== Salmo salar Lumican isoform X1 (lum) ==

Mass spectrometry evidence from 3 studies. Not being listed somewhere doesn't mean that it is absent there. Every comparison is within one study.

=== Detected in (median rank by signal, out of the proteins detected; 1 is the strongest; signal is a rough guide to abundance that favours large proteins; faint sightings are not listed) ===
blood plasma [rank 110 of 370 (1 study)]
skin mucus [rank 490 of 860 (1 study)]
telencephalon [rank 1900 of 9700 (1 study)]
pituitary gland [rank 3100 of 9400 (1 study)]
cerebellum [rank 4600 of 9300 (1 study)]
optic tectum [rank 5300 of 9400 (1 study)]
medulla oblongata [rank 5500 of 9100 (1 study)]